Title: Ephb3 Ephrin type-B receptor 3 in Rattus norvegicus

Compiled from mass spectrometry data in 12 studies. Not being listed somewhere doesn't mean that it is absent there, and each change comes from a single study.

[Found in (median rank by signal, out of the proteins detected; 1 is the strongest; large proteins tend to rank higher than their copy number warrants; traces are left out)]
  urine [no. 470 of 1900 (1 study)]
  primitive heart tube [no. 2300 of 7100 (1 study)]
  frontal cortex [no. 2200 of 5800 (2 studies, 1300 to 3200)]
  medial prefrontal cortex [no. 2100 of 4500 (1 study)]
  cerebral cortex [no. 2000 of 3900 (1 study)]
  brain [no. 2500 of 3900 (1 study)]
  hippocampus [no. 3500 of 6800 (4 studies, 2700 to 4000)]
  heart primordium [no. 4300 of 7200 (1 study)]

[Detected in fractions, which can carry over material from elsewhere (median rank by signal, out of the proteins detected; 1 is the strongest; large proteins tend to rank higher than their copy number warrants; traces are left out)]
  L6 myoblasts, membranes [no. 400 of 6200 (1 study)]
  frontal cortex, synaptosomes [no. 950 of 6700 (1 study)]

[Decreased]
  3 days of differentiation vs undifferentiated myoblasts [membrane-enriched fraction of rat L6 myoblast cell line differentiated into myotubes]: 1.7× (n=3)
  7-day myotubes vs undifferentiated myoblasts [membrane-enriched fraction of rat L6 myoblast cell line differentiated into myotubes]: 1.9× (n=3)